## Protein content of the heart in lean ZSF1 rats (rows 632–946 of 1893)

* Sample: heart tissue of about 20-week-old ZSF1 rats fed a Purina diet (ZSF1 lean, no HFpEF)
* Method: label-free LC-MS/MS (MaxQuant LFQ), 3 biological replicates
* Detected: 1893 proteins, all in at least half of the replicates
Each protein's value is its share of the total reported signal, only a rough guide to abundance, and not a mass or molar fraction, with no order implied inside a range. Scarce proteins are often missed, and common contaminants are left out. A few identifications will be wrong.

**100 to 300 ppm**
symbol	protein name
Aimp1	Aminoacyl tRNA synthetase complex-interacting multifunctional protein 1
Apobec2	
Bcs1l	
Dglucy	D-glutamate cyclase, mitochondrial
Fetub	Fetuin-B
Fhl1	Four and a half LIM domains protein 1
Hspa12b	Heat shock protein family A (Hsp70) member 12B
Iba57	Iron-sulfur cluster assembly factor IBA57, mitochondrial
Itih3	Inter-alpha-trypsin inhibitor heavy chain H3
Lmo7	LIM domain 7
Mcpt1	Mast cell protease 1
Ndufa3	NADH dehydrogenase [ubiquinone] 1 alpha subcomplex subunit 3
Ndufs5	NADH dehydrogenase [ubiquinone] iron-sulfur protein 5
Npm1	Nucleophosmin
Ociad1	OCIA domain-containing protein 1
Pcyt2	Ethanolamine-phosphate cytidylyltransferase
Psmc4	26S proteasome regulatory subunit 6B
Ptpn11	Tyrosine-protein phosphatase non-receptor type 11
Rps2	Small ribosomal subunit protein uS5
Sdhd	Succinate dehydrogenase [ubiquinone] cytochrome b small subunit, mitochondrial
Slc27a1	Long-chain fatty acid transport protein 1
Tkt	Transketolase
Xirp1	Xin actin-binding repeat containing 1

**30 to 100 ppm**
gene	protein name
A0A0G2K8K0	
Abcb7	Iron-sulfur clusters transporter ABCB7, mitochondrial
Abcb8	Mitochondrial potassium channel ATP-binding subunit
Actr1b	Beta-centractin
Actr2	Actin-related protein 2
Actr3	Actin-related protein 3
Acyp2	Acylphosphatase-2
Adipoq	30 kDa adipocyte complement-related protein
Adk	Adenosine kinase
Adsl	Adenylosuccinate lyase
Afm	Afamin
Agk	Acylglycerol kinase, mitochondrial
Ak4	Adenylate kinase 4, mitochondrial
Akap2	A-kinase anchor protein 2
Akr1b7	Aldo-keto reductase family 1, member B7
Anp32a	Acidic leucine-rich nuclear phosphoprotein 32 family member A
Anxa1	Annexin A1
Anxa4	Annexin A4
Aoc3	Amine oxidase [copper-containing] 3
Ap1b1	AP-1 complex subunit beta-1
Ap2a2	AP-2 complex subunit alpha-2
Ap2m1	AP-2 complex subunit mu
Apob	Apolipoprotein B-100
Apoo	MICOS complex subunit
Arpc1a	Actin-related protein 2/3 complex subunit 1A
Art3	NAD(P)(+)--arginine ADP-ribosyltransferase
Atad1	Outer mitochondrial transmembrane helix translocase
Atp1a2/Atp1a3	Sodium/potassium-transporting ATPase subunit alpha-2
B0BNC9	Quinone oxidoreductase-like protein 2
Bcam	Basal cell adhesion molecule
Bcl2l13	Bcl2-like 13
C4	Complement C4
C9	Complement component C9
Cald1	Non-muscle caldesmon
Calm3/Calm2/Calm1	Calmodulin-3
Camk2d	Calcium/calmodulin-dependent protein kinase type II subunit delta
Cand1	Cullin-associated NEDD8-dissociated protein 1
Cap1	Adenylyl cyclase-associated protein 1
Cav2	Caveolin-2
Cav3	Caveolin-3
Cbr1	Carbonyl reductase [NADPH] 1
Cdh13	Cadherin-13
Ces1c	Carboxylesterase 1C
Ces1d	Carboxylesterase 1D
Cfb	
Cfl1	Cofilin-1
Clu	Clusterin
Cluh	Clustered mitochondria protein homolog
Col4a1	Collagen type IV alpha 1 chain
Col5a2	Collagen type V alpha 2 chain
Copb1	Coatomer subunit beta
Copg1	Coatomer subunit gamma-1
Coq10a	Coenzyme Q-binding protein COQ10 homolog B, mitochondrial
Coq3	Ubiquinone biosynthesis O-methyltransferase, mitochondrial
Coq7	NADPH-dependent 3-demethoxyubiquinone 3-hydroxylase, mitochondrial
Coro6	Coronin-6
Cox20	
Cox7a2l	Cytochrome c oxidase subunit 7A2-like, mitochondrial
Crp	C-reactive protein
Crym	Ketimine reductase mu-crystallin
Cryz	Quinone oxidoreductase
Cstb	Cystatin-B
Ctbp1	C-terminal-binding protein 1
Ctnna3	
Cuta	Protein CutA
Cyb5b	Cytochrome b5 type B
D2hgdh	D-2-hydroxyglutarate dehydrogenase, mitochondrial
Dctn1	Dynactin subunit 1
Dcxr	L-xylulose reductase
Ddah1	N(G),N(G)-dimethylarginine dimethylaminohydrolase 1
Ddost	Dolichyl-diphosphooligosaccharide--protein glycosyltransferase 48 kDa subunit
Ddx1	ATP-dependent RNA helicase DDX1
Ddx17	RNA helicase
Ddx39b/Ddx39a	Spliceosome RNA helicase Ddx39b
Dnaja4	DnaJ (Hsp40) homolog, subfamily A, member 4
Dpp4	Dipeptidyl peptidase 4
Dsg2	Desmoglein 2
Dstn	Destrin
Dtna	Dystrobrevin
Dusp3	Dual specificity protein phosphatase
Dync1i2	Cytoplasmic dynein 1 intermediate chain 2
Dynll2	Dynein light chain 2, cytoplasmic
Eif2a	Eukaryotic translation initiation factor 2A
Eif2s1	Eukaryotic translation initiation factor 2 subunit 1
Eif2s3	Eukaryotic translation initiation factor 2 subunit 3, X-linked
Eif3b	Eukaryotic translation initiation factor 3 subunit B
Eif4a2	Eukaryotic initiation factor 4A-II
Eif4g1	Eukaryotic translation initiation factor 4 gamma 1
Eif5a	Eukaryotic translation initiation factor 5A-1
Eml1	Echinoderm microtubule-associated protein-like 1
Eml2	Echinoderm microtubule-associated protein-like 2
Epha3	Ephrin type-A receptor 3
Ephx2	Bifunctional epoxide hydrolase 2
Erlin2	Erlin-2
Ezr	Ezrin
Fabp5	Fatty acid-binding protein 5
Fahd1	Oxaloacetate tautomerase FAHD1, mitochondrial
Fbn1	Fibrillin-1
Fbxo30	F-box only protein 30
Fkbp1a	Peptidyl-prolyl cis-trans isomerase FKBP1A
Fkbp4	Peptidyl-prolyl cis-trans isomerase FKBP4
Flnb	Filamin B
Fscn1	Fascin
G3bp1	Ras GTPase-activating protein-binding protein 1
Gars1	Glycine--tRNA ligase
Gart	Trifunctional purine biosynthetic protein adenosine-3
Gc	Vitamin D-binding protein
Ghitm	Growth hormone-inducible transmembrane protein
Glrx3	Glutaredoxin-3
Gnai2	Guanine nucleotide-binding protein G(i) subunit alpha-2
Gpc1	Glypican-1
Gspt1	G1 to S phase transition 1
Gstk1	Glutathione S-transferase kappa 1
Gsto1	Glutathione S-transferase omega-1
Gstz1	Maleylacetoacetate isomerase
H1-4	Histone H1.4
H1-5	Histone H1.5
H2ac18	Histone H2A type 2-A
Hint1	Adenosine 5'-monophosphoramidase HINT1
Hmgb2	High mobility group protein B2
Hnrnpa0	Heterogeneous nuclear ribonucleoprotein A0
Hnrnpa1	Heterogeneous nuclear ribonucleoprotein A1
Hnrnpc	Heterogeneous nuclear ribonucleoprotein C
Hnrnpd	Heterogeneous nuclear ribonucleoprotein D0
Hnrnpl	Heterogeneous nuclear ribonucleoprotein L
Hnrnpm	Heterogeneous nuclear ribonucleoprotein M
Hrg	Histidine-rich glycoprotein
Hsd17b8	(3R)-3-hydroxyacyl-CoA dehydrogenase
Hspb2	Heat shock protein beta-2
Huwe1	HECT, UBA and WWE domain containing E3 ubiquitin protein ligase 1
Hyou1	Hypoxia up-regulated protein 1
Igh-1a	Ig gamma-2B chain C region
Ilk	Scaffold protein ILK
Ipo5	Importin 5
Iqgap1	
Itgb1	Integrin beta-1
Itih1	Inter-alpha-trypsin inhibitor heavy chain H1
Kank2	KN motif and ankyrin repeat domain-containing protein 2
Kars1	Lysine--tRNA ligase
Kcnh4/Kcnh8	Voltage-gated delayed rectifier potassium channel KCNH4
Lamtor3	Ragulator complex protein LAMTOR3
Ldhd	Probable D-lactate dehydrogenase, mitochondrial
Limch1	LIM and calponin homology domains 1
Lman1	Protein ERGIC-53
Lnpep	Leucyl-cystinyl aminopeptidase
Lta4h	Leukotriene A-4 hydrolase
Lypla1	Acyl-protein thioesterase 1
Macrod1	ADP-ribose glycohydrolase MACROD1
Macroh2a1	Core histone macro-H2A.1
Map1	T-kininogen 1
Map2k1	Dual specificity mitogen-activated protein kinase kinase 1
Mapt	Microtubule-associated protein tau
Me1	NADP-dependent malic enzyme
Mecr	Enoyl-[acyl-carrier-protein] reductase, mitochondrial
Mfap4	Microfibril associated protein 4
Mfge8	Lactadherin
Mfn1	Mitofusin-1
Mpc1	Mitochondrial pyruvate carrier 1
Mpi	Mannose-6-phosphate isomerase
Mrps35	Mitochondrial ribosomal protein S35
Mt-nd1	NADH-ubiquinone oxidoreductase chain 1
Mt-nd4	NADH-ubiquinone oxidoreductase chain 4
Mtx2	Metaxin 2
Mvp	Major vault protein
Myl6	Myosin light polypeptide 6
Mypn	Myopalladin
Nckap1	Nck-associated protein 1
Ncl	Nucleolin
Ndufa13	NADH dehydrogenase [ubiquinone] 1 alpha subcomplex subunit 13
Ndufb5	NADH dehydrogenase [ubiquinone] 1 beta subcomplex subunit 5, mitochondrial
Nedd4	E3 ubiquitin-protein ligase NEDD4
Nherf2	Na(+)/H(+) exchange regulatory cofactor NHE-RF2
Nid2	Nidogen-2
Nlrx1	NLR family member X1
Nono	Non-POU domain-containing octamer-binding protein
Nsfl1c	NSFL1 cofactor p47
Nt5c3a	5-nucleotidase
Nutf2	Nuclear transport factor 2
Ogn	Mimecan
Otub1	Ubiquitin thioesterase OTUB1
Oxnad1	Oxidoreductase NAD-binding domain-containing protein 1
Oxsm	3-oxoacyl-[acyl-carrier-protein] synthase, mitochondrial
Oxsr1	Serine/threonine-protein kinase OSR1
P01836	Ig kappa chain C region, A allele
Pa2g4	Proliferation-associated protein 2G4
Pacsin2	Protein kinase C and casein kinase substrate in neurons 2
Pafah1b1	Platelet-activating factor acetylhydrolase IB subunit alpha
Parvb	Parvin, beta
Pbxip1	Pre-B-cell leukemia transcription factor-interacting protein 1
Pcbp2	Poly(RC) binding protein 2
Pccb	Propionyl-CoA carboxylase beta chain, mitochondrial
Pdcd6ip	Programmed cell death 6-interacting protein
Pdlim1	PDZ and LIM domain protein 1
Pfkl	ATP-dependent 6-phosphofructokinase, liver type
Phyh	Phytanoyl-CoA dioxygenase, peroxisomal
Pitrm1	Presequence protease, mitochondrial
Plin3	Perilipin
Pmm2	Phosphomannomutase
Pmpcb	Mitochondrial-processing peptidase subunit beta
Pnp	Purine nucleoside phosphorylase
Poldip2	Polymerase delta-interacting protein 2
Ppa1	inorganic diphosphatase
Ppp1cb	Serine/threonine-protein phosphatase PP1-beta catalytic subunit
Ppp2ca/Ppp2cb	Serine/threonine-protein phosphatase 2A catalytic subunit alpha isoform
Ppp2r2a	Serine/threonine-protein phosphatase 2A 55 kDa regulatory subunit B alpha isoform
Ppp2r5a	Serine/threonine-protein phosphatase 2A 56 kDa regulatory subunit
Prelp	Prolargin
Prkaa2	5'-AMP-activated protein kinase catalytic subunit alpha-2
Prkag1	5'-AMP-activated protein kinase subunit gamma-1
Prps1/Prps2	Ribose-phosphate pyrophosphokinase 1
Psma1	Proteasome subunit alpha type-1
Psma2	Proteasome subunit alpha type-2
Psma4	Proteasome subunit alpha type-4
Psmb1	Proteasome subunit beta type-1
Psmb3	Proteasome subunit beta type-3
Psmb4	Proteasome subunit beta type-4
Psmb6	Proteasome subunit beta type-6
Psmc1	26S proteasome regulatory subunit 4
Psmc2	26S proteasome regulatory subunit 7
Psmc5	26S proteasome regulatory subunit 8
Psmd6	26S proteasome non-ATPase regulatory subunit 6
Psme1	Proteasome activator complex subunit 1
Pter	N-acetyltaurine hydrolase
Ptges2	Prostaglandin E synthase 2
Ptgr3	15-oxoprostaglandin 13-reductase
Ptma	Prothymosin alpha
Pura	Transcriptional activator protein Pur-alpha
Qars1	Glutamine--tRNA ligase
Rab14	Ras-related protein Rab-14
Rab6a	Ras-related protein Rab-6A
Rac1	Ras-related C3 botulinum toxin substrate 1
Rars1	Arginine--tRNA ligase, cytoplasmic
Rhoa	Transforming protein RhoA
Rnpep	Aminopeptidase B
Rock2	Rho-associated protein kinase 2
Romo1	Reactive oxygen species modulator 1
Rpl10	Large ribosomal subunit protein uL16
Rpl14	Large ribosomal subunit protein eL14
Rpl18	Large ribosomal subunit protein eL18
Rpl18a	Large ribosomal subunit protein eL20
Rpl21	Large ribosomal subunit protein eL21
Rpl22	Large ribosomal subunit protein eL22
Rpl27	Large ribosomal subunit protein eL27
Rpl9	Large ribosomal subunit protein uL6
Rpn1	Dolichyl-diphosphooligosaccharide--protein glycosyltransferase subunit 1
Rps14	Small ribosomal subunit protein uS11
Rps15a	Small ribosomal subunit protein uS8
Rps18	Small ribosomal subunit protein uS13
Rps20	Small ribosomal subunit protein uS10
Rps23	Small ribosomal subunit protein uS12
Rps6	Small ribosomal subunit protein eS6
Rps9	Small ribosomal subunit protein uS4
Rpsa	Small ribosomal subunit protein uS2
Rtcb	RNA-splicing ligase RtcB homolog
Rtn2	Reticulon-2
Scrn3	Secernin 3
Sec31a	Protein transport protein Sec31A
Septin11	Septin-11
Septin2	Septin-2
Septin7	Septin-7
Serbp1	SERPINE1 mRNA-binding protein 1
Sgcb	Beta-sarcoglycan
Sgcd	Sarcoglycan, delta
Sgcg	Gamma-sarcoglycan
Sirt5	NAD-dependent protein deacylase sirtuin-5, mitochondrial
Slc16a1	Monocarboxylate transporter 1
Slc25a42	Mitochondrial coenzyme A transporter SLC25A42
Sord	Sorbitol dehydrogenase
Spryd4	SPRY domain-containing protein 4
St13	Hsc70-interacting protein
Strap	Serine-threonine kinase receptor-associated protein
Synpo	Synaptopodin
Taldo1	Transaldolase
Tars2	Threonine--tRNA ligase, mitochondrial
Timm50	Mitochondrial import inner membrane translocase subunit TIM50
Tjp1	Tight junction protein ZO-1
Tmed10	Transmembrane emp24 domain-containing protein 10
Tmem14c	Transmembrane protein 14C
Tmem65	
Tnni3k	Serine/threonine-protein kinase TNNI3K
Tomm40	Mitochondrial import receptor subunit TOM40 homolog
Tsfm	Elongation factor Ts, mitochondrial
Tuba8	Tubulin alpha-8 chain
Txnl1	Thioredoxin-like protein 1
Txnrd1	Thioredoxin reductase 1, cytoplasmic
Vapa	Vesicle-associated membrane protein-associated protein A
Vapb	Vesicle-associated membrane protein-associated protein B
Vnn1	Pantetheinase
Vps26a	Vacuolar protein sorting-associated protein 26A
Vps29	Vacuolar protein sorting-associated protein 29
Xdh	Xanthine dehydrogenase/oxidase
Ybx1/Ybx3	Y-box-binding protein 1